Title: Prothrombin (F2), Bos taurus

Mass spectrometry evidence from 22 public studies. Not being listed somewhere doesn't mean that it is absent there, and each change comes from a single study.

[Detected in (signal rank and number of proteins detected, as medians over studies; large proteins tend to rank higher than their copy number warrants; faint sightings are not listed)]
  long bone — no. 4 of 90 (1 study)
  blood serum — no. 33 of 400 (1 study)
  blood plasma — no. 46 of 220 (2 studies, 44 to 47)
  milk (Bos mutus with Bos taurus) — no. 89 of 410 (1 study)
  milk — no. 110 of 410 (2 studies, 86 to 130)
  vitreous humor — no. 250 of 1200 (1 study)
  corpus luteum — no. 320 of 1700 (1 study)
  testis — no. 520 of 4400 (1 study)
  cumulus cells — no. 370 of 2100 (1 study)
  submandibular gland — no. 510 of 3100 (1 study)
  kefir (microbial community with Bos taurus) — no. 180 of 390 (1 study)
  cottage cheese (microbial community with Bos taurus) — no. 270 of 700 (1 study)
  yogurt (microbial community with Bos taurus) — no. 270 of 580 (1 study)
  sour cream (microbial community with Bos taurus) — no. 240 of 400 (1 study)
  rumen epithelium — no. 910 of 3000 (1 study)
  anterior pituitary — no. 1100 of 3800 (1 study)
  Brie cheese (microbial community with Bos taurus) — no. 700 of 1400 (1 study)
  embryo — no. 790 of 1700 (1 study)
  kidney — no. 1400 of 5200 (1 study)
  arcuate nucleus — no. 1600 of 4300 (1 study)

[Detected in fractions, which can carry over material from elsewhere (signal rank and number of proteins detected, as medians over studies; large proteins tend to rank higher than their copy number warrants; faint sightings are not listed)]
  blood serum, filter-retained particles — no. 16 of 1100 (1 study)
  bone, hydroxylamine extract of residue — no. 10 of 290 (1 study)
  bone, hydroxylamine extract — no. 12 of 410 (1 study)
  bone, guanidine HCl extract — no. 15 of 620 (1 study)
  fetal bovine serum, small extracellular vesicles — no. 40 of 800 (1 study)
  vitreous humor, extracellular vesicles — no. 140 of 970 (1 study)
  uterine fluid, extracellular vesicles — no. 260 of 1600 (2 studies, 170 to 360)
  ovarian medulla, decellularized extracellular matrix — no. 450 of 2200 (1 study)
  endometrium, decellularized extracellular matrix — no. 560 of 1900 (1 study)

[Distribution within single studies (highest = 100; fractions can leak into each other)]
  ovarian medulla decellularized extracellular matrix 100, endometrium decellularized extracellular matrix 81, ovarian cortex decellularized extracellular matrix 65, oviduct decellularized extracellular matrix 35

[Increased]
  heat inactivation after EV depletion vs no heat inactivation, in small extracellular vesicles isolated by ultracentrifugation from foetal bovine serum: 1.6× (n=3)

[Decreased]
  estrous cycle day 8-12 vs day 5-7, in corpus luteum of German Fleckvieh dairy cows: 2.4× (n=8)

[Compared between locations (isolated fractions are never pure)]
  endometrium vs oviduct, in Bos taurus decellularized extracellular matrix: 2.2× higher (n=10)
  ovarian cortex vs ovarian medulla, in Bos taurus decellularized extracellular matrix: 1.5× lower (n=10)